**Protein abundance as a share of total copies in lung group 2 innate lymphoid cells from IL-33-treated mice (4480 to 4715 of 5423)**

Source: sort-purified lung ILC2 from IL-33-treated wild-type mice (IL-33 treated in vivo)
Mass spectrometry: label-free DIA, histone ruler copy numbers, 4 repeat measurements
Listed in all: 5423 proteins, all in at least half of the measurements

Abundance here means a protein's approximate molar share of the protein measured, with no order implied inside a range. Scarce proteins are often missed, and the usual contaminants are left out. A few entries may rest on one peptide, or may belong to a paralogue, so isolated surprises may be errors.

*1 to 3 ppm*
gene	description
Abhd10	Palmitoyl-protein thioesterase ABHD10, mitochondrial
Arf2	ADP-ribosylation factor 2
Bcl2l11	Bcl-2-like protein 11
C1qa	Complement C1q subcomponent subunit A
Cactin	Splicing factor Cactin
Dennd4c	DENN domain-containing protein 4C
Dhdh	Trans-1,2-dihydrobenzene-1,2-diol dehydrogenase
Exoc1	Exocyst complex component 1
Gpcpd1	Glycerophosphocholine phosphodiesterase GPCPD1
Gpn3	GPN-loop GTPase 3
Limk2	LIM domain kinase 2
Ltn1	E3 ubiquitin-protein ligase listerin
Map6	Microtubule-associated protein 6
Med15	Mediator of RNA polymerase II transcription subunit 15
Mfn2	Mitofusin-2
Mis12	Protein MIS12 homolog
Naa16	N-alpha-acetyltransferase 16, NatA auxiliary subunit
Ndufaf5	Arginine-hydroxylase NDUFAF5, mitochondrial
Pelo	Protein pelota homolog
Ppfia1	Ppfia1 protein
Prkd3	Serine/threonine-protein kinase D3
Rad9a	Cell cycle checkpoint control protein RAD9A
Rbm12b2	RNA-binding protein 12B-B
Rida	2-iminobutanoate/2-iminopropanoate deaminase
Setdb2	Histone-lysine N-methyltransferase SETDB2
Slc27a4	Long-chain fatty acid transport protein 4
Slmap	Sarcolemmal membrane-associated protein
Tipin	TIMELESS-interacting protein
Vti1a	Vesicle transport through interaction with t-SNAREs homolog 1A

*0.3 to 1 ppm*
gene	description
Abcb10	ATP-binding cassette sub-family B member 10, mitochondrial
Abcc4	ATP-binding cassette sub-family C member 4
Abcd3	ATP-binding cassette sub-family D member 3
Abcg3	ATP-binding cassette sub-family G member 3
Abhd17b	Alpha/beta hydrolase domain-containing protein 17B
Acd	Adrenocortical dysplasia protein
Acot6	Acyl-coenzyme A thioesterase 6
Actr3b	Actin-related protein 3B
Actr8	Actin-related protein 8
Afg2a	ATPase family gene 2 protein homolog A
Afm	Afamin
Aga	N(4)-(beta-N-acetylglucosaminyl)-L-asparaginase
Akt1s1	Proline-rich AKT1 substrate 1
Alg9	Alpha-1,2-mannosyltransferase ALG9
Apom	Apolipoprotein M
Arih2	E3 ubiquitin-protein ligase ARIH2
Atf2	Cyclic AMP-dependent transcription factor ATF-2
Atm	Serine-protein kinase ATM
Atp11c	Phospholipid-transporting ATPase 11C
Atp6ap2	Renin receptor
Banp	Protein BANP
Bcat1	Branched-chain-amino-acid aminotransferase, cytosolic
Bnip2	BCL2/adenovirus E1B 19 kDa protein-interacting protein 2
Bpnt2	Golgi-resident adenosine 3',5'-bisphosphate 3'-phosphatase
Brat1	Integrator complex assembly factor BRAT1
Brpf1	Peregrin
C1qb	Complement C1q subcomponent subunit B
C4b	Complement C4-B
Cbll1	E3 ubiquitin-protein ligase Hakai
Cbx4	E3 SUMO-protein ligase CBX4
Cc2d2b	Coiled-coil and C2 domain-containing 2B
Ccnl1	Cyclin-L1
Ccr8	C-C chemokine receptor type 8
Cd1d1	Antigen-presenting glycoprotein CD1d1
Cd2	T-cell surface antigen CD2
Cd200r1	Cell surface glycoprotein CD200 receptor 1
Cd81	CD81 antigen
Cdc123	Translation initiation factor eIF2 assembly protein
Cdyl	Chromodomain Y-like protein
Cenpt	Centromere protein T
Cep57	Centrosomal protein of 57 kDa
Cfap418	Cilia- and flagella-associated protein 418
Chaf1a	Chromatin assembly factor 1 subunit A
Chuk	Inhibitor of nuclear factor kappa-B kinase subunit alpha
Clk3	Dual specificity protein kinase CLK3
Cnst	Consortin
Cog1	Conserved oligomeric Golgi complex subunit 1
Cog7	Conserved oligomeric Golgi complex subunit 7
Col1a1	Collagen alpha-1(I) chain
Commd7	COMM domain-containing protein 7
Cpa1	Carboxypeptidase A1
Ctnna1	Catenin alpha-1
Cxcr6	C-X-C chemokine receptor type 6
Dcaf5	DDB1- and CUL4-associated factor 5
Dennd1b	DENN domain-containing protein 1B
Dennd4b	DENN domain-containing protein 4B
Dhrsx	Polyprenol dehydrogenase
Dlg1	Disks large homolog 1
Dnajb12	DnaJ homolog subfamily B member 12
Dnajb4	DnaJ homolog subfamily B member 4
Dock5	Dedicator of cytokinesis protein 5
Dpcd	Protein DPCD
Dsp	Desmoplakin
Dst	Dystonin
Eif1ad	Probable RNA-binding protein EIF1AD
Ercc3	General transcription and DNA repair factor IIH helicase/translocase subunit XPB
Ess2	Splicing factor ESS-2 homolog
Eurl	Protein EURL homolog
Fam76a	Protein FAM76A
Fanci	Fanconi anemia group I protein homolog
Fbxo7	F-box only protein 7
Fhad1	Forkhead-associated domain-containing protein 1
Fntb	Protein farnesyltransferase subunit beta
Focad	Focadhesin
Fra10ac1	Protein FRA10AC1 homolog
Gatad1	GATA zinc finger domain-containing protein 1
Gcfc2	Intron Large complex component GCFC2
Gdpgp1	GDP-D-glucose phosphorylase 1
Gemin6	Gem-associated protein 6
Golga2	Golgin subfamily A member 2
Gtf2h1	General transcription factor IIH subunit 1
Gtf3c1	General transcription factor 3C polypeptide 1
Gtf3c6	General transcription factor 3C polypeptide 6
Gys1	Glycogen [starch] synthase, muscle
Hif1an	Hypoxia-inducible factor 1-alpha inhibitor
Hspbap1	HSPB1-associated protein 1
Hvcn1	Voltage-gated hydrogen channel 1
Il17rb	Interleukin-17 receptor B
Il33	Interleukin-33
Kansl3	KAT8 regulatory NSL complex subunit 3
Kif15	Kinesin-like protein KIF15
Kif2c	Kinesin-like protein KIF2C
Kif3c	Kinesin-like protein KIF3C
Kmo	Kynurenine 3-monooxygenase
Lars2	Probable leucine--tRNA ligase, mitochondrial
Leng8	Leukocyte receptor cluster member 8 homolog
Lrba	Lipopolysaccharide-responsive and beige-like anchor protein
Map4k4	Mitogen-activated protein kinase kinase kinase kinase 4
Mark3	MAP/microtubule affinity-regulating kinase 3
Med14	Mediator of RNA polymerase II transcription subunit 14
Mef2d	Myocyte-specific enhancer factor 2D
Mfn1	Mitofusin-1
Mios	GATOR2 complex protein MIOS
Mrgbp	MRG/MORF4L-binding protein
Mtmr3	Phosphatidylinositol-3,5-bisphosphate 3-phosphatase MTMR3
Mvb12b	Multivesicular body subunit 12B
Myh3	Myosin-3
Nab1	NGFI-A-binding protein 1
Nagpa	N-acetylglucosamine-1-phosphodiester alpha-N-acetylglucosaminidase
Naip2	Baculoviral IAP repeat-containing protein 1b
Nbas	Neuroblastoma-amplified sequence
Neu3	Sialidase-3
Nmt2	Glycylpeptide N-tetradecanoyltransferase 2
Nol8	Nucleolar protein 8
Notch2	Neurogenic locus notch homolog protein 2
Npc1	NPC intracellular cholesterol transporter 1
Nr2c2ap	Nuclear receptor 2C2-associated protein
Nr4a1	Nuclear receptor subfamily 4 group A member 1
Nsmaf	Protein FAN
Nxn	Nucleoredoxin
Oas1a	2'-5'-oligoadenylate synthase 1A
Oxr1	Oxidation resistance protein 1
Pagr1a	PAXIP1-associated glutamate-rich protein 1A
Pc	Pyruvate carboxylase, mitochondrial
Pcnt	Pericentrin
Pcnx2	Pecanex-like protein 2
Pdzd8	PDZ domain-containing protein 8
Phc3	Polyhomeotic-like protein 3
Pigx	GPI alpha-1,4-mannosyltransferase I, stabilizing subunit
Pinx1	PIN2/TERF1-interacting telomerase inhibitor 1
Plekhb2	Pleckstrin homology domain-containing family B member 2
Plpp6	Polyisoprenoid diphosphate/phosphate phosphohydrolase PLPP6
Pnisr	Arginine/serine-rich protein PNISR
Polr1e	DNA-directed RNA polymerase I subunit RPA49
Polr2j	DNA-directed RNA polymerase II subunit RPB11
Ppm1h	Protein phosphatase 1H
Ppp2r2d	Serine/threonine-protein phosphatase 2A 55 kDa regulatory subunit B delta isoform
Ppp4r1	Serine/threonine-protein phosphatase 4 regulatory subunit 1
Ptpn23	Tyrosine-protein phosphatase non-receptor type 23
Pum1	Pumilio homolog 1
Q922M7	Ashwin
Rabggtb	Geranylgeranyl transferase type-2 subunit beta
Ranbp10	Ran-binding protein 10
Rasa2	Ras GTPase-activating protein 2
Rbm45	RNA-binding protein 45
Rbmxl2	RNA-binding motif protein, X-linked-like 2
Rcbtb1	RCC1 and BTB domain-containing protein 1
Rcbtb2	RCC1 and BTB domain-containing protein 2
Rims1	Regulating synaptic membrane exocytosis protein 1
Rnf115	E3 ubiquitin-protein ligase RNF115
Rps6kb1	Ribosomal protein S6 kinase beta-1
Rpusd2	Pseudouridylate synthase RPUSD2
Rsbn1l	Round spermatid basic protein 1-like
Scaf1	Splicing factor, arginine/serine-rich 19
Scnm1	Sodium channel modifier 1
Sdad1	Protein SDA1 homolog
Sde2	Splicing regulator SDE2
Sdhaf2	Succinate dehydrogenase assembly factor 2, mitochondrial
Sec16a	Protein transport protein Sec16A
Sfswap	Splicing factor, suppressor of white-apricot homolog
Siae	Sialate O-acetylesterase
Sil1	Nucleotide exchange factor SIL1
Slc2a1	Solute carrier family 2, facilitated glucose transporter member 1
Slc35b4	Nucleotide sugar transporter SLC35B4
Slc50a1	Sugar transporter SWEET1
Snx4	Sorting nexin-4
Spryd7	SPRY domain-containing protein 7
Srcap	Snf2-related CREBBP activator protein
Supt20h	Transcription factor SPT20 homolog
Tada1	Transcriptional adapter 1
Taf7	Transcription initiation factor TFIID subunit 7
Tarbp1	tRNA (guanosine(18)-2'-O)-methyltransferase TARBP1
Tbc1d8b	TBC1 domain family member 8B
Tmed1	Transmembrane emp24 domain-containing protein 1
Tmem120a	Transmembrane protein 120A
Traf3	TNF receptor-associated factor 3
Trappc13	Trafficking protein particle complex subunit 13
Trim24	Transcription intermediary factor 1-alpha
Trip4	Activating signal cointegrator 1
Trmu	Mitochondrial tRNA-specific 2-thiouridylase 1
Tyk2	Non-receptor tyrosine-protein kinase TYK2
Ubac1	Ubiquitin-associated domain-containing protein 1
Ube2o	(E3-independent) E2 ubiquitin-conjugating enzyme UBE2O
Uimc1	BRCA1-A complex subunit RAP80
Usb1	U6 snRNA phosphodiesterase 1
Usp16	Ubiquitin carboxyl-terminal hydrolase 16
Usp8	Ubiquitin carboxyl-terminal hydrolase 8
Utp25	U3 small nucleolar RNA-associated protein 25 homolog
Vars2	Valine--tRNA ligase, mitochondrial
Vps37a	Vacuolar protein sorting-associated protein 37A
Vps39	Vam6/Vps39-like protein
Vps51	Vacuolar protein sorting-associated protein 51 homolog
Washc4	WASH complex subunit 4
Wbp4	WW domain-binding protein 4
Wipi2	WD repeat domain phosphoinositide-interacting protein 2
Wiz	Protein Wiz
Xpnpep3	Xaa-Pro aminopeptidase 3
Ythdc2	3'-5' RNA helicase YTHDC2
Zbtb1	Zinc finger and BTB domain-containing protein 1
Zc3h13	Zinc finger CCCH domain-containing protein 13
Zc3h7b	Zinc finger CCCH type-containing 7B
Zer1	Protein zer-1 homolog
Zfx	Zinc finger X-chromosomal protein
Znf143	Zinc finger protein 143
Znrf1	E3 ubiquitin-protein ligase ZNRF1
Zwint	Outer kinetochore KNL1 complex subunit ZWINT
Zzef1	Zinc finger ZZ-type and EF-hand domain-containing protein 1